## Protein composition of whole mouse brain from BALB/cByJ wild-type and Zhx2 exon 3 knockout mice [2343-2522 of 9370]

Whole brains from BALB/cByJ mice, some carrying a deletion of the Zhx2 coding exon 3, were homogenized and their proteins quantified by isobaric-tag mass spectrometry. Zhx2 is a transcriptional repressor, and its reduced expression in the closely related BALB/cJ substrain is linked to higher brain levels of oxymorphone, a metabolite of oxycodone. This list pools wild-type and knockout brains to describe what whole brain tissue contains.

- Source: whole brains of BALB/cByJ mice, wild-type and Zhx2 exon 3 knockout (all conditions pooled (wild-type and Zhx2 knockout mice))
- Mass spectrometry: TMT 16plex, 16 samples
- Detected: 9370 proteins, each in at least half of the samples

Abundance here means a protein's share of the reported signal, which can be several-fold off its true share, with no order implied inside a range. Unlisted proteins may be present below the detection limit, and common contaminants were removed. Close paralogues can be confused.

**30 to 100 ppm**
- Abca5
- Abcb9
- Abcf1
- Ablim3
- Ace
- Ache
- Acyp1
- Adar
- Adgrb3
- Afg1l
- Aida
- Ak4
- Anpep
- Ap3m1
- Apool
- Aprt
- Arfip1
- Arid1b
- Arpp19
- Arsb
- Atp8a2
- Atxn2l
- Avl9
- Bax
- Bcap31
- Bcat2
- Blvrb
- Bmpr2
- Bod1l
- Calu
- Camk1d
- Cbl
- Cc2d1b
- Ccdc177
- Ccdc22
- Ccdc91
- Chmp7
- Chn1
- Cldn11
- Clpb
- Cmtr1
- Cog3
- Cryzl1
- Cspg4
- Ctnnbl1
- Dag1
- Dennd5b
- Dnajc8
- Dock10
- Dpp9
- Dusp3
- Eif3h
- Eipr1
- Elfn2
- Emc2
- Eps8
- Fam81a
- Fam98a
- Fbl
- Fga
- Fgg
- Fnbp1l
- Gaa
- Gabra4
- Golga2
- Gprin3
- Gpx1
- Grid2ip
- Habp4
- Hcn2
- Hecw1
- Hecw2
- Homer2
- Hsd17b11
- Hycc2
- Ighm
- Il1rap
- Ilf2
- Impdh2
- Ipcef1
- Itch
- Itpa
- Jak1
- Jam3
- Khdrbs1
- Kifap3
- Kit
- Lingo1
- Map1s
- Mfn1
- Mrpl3
- Msi2
- Mtif2
- Mtrex
- Mtss2
- Mtx1
- Mvp
- Naa25
- Nars2
- Naxe
- Ncoa5
- Ndrg1
- Ndufa2
- Ndufb1
- Nedd8
- Nrbp2
- Ntm
- Pak3
- Pak5
- Papss1
- Pde4a
- Pex5
- Pik3r1
- Pmpcb
- Pomgnt2
- Prpf40a
- Prps2
- Psap
- Psmb7
- Ptprj
- Qrsl1
- Rac1
- Rad21
- Rad23b
- Raf1
- Rbm26
- Rnf20
- Rpa1
- Rpl18a
- Rpl23
- Rpl38
- Rps20
- Rps26
- Rtf1
- Rufy2
- Sap18
- Sars2
- Sec62
- Septin6
- Serpinh1
- Sgtb
- Sh3bp1
- Shtn1
- Skic2
- Slc12a6
- Slc6a1
- Slc6a5
- Slc9a1
- Slirp
- Snrk
- Snrpb/Snrpn
- Spock2
- Stk32c
- Stk4
- Stx7
- Sult4a1
- Syt12
- Syt7
- Tbc1d10a
- Tbca
- Tbcd
- Tdrd7
- Tdrkh
- Tnrc6b
- Trim3
- Trip12
- Tsfm
- Ttbk1
- Ubash3b
- Ublcp1
- Ufd1
- Usp11
- Vgf
- Vps18
- Washc2
- Wasl
- Wdr45
- Xrn1
- Ykt6
- Zc3h15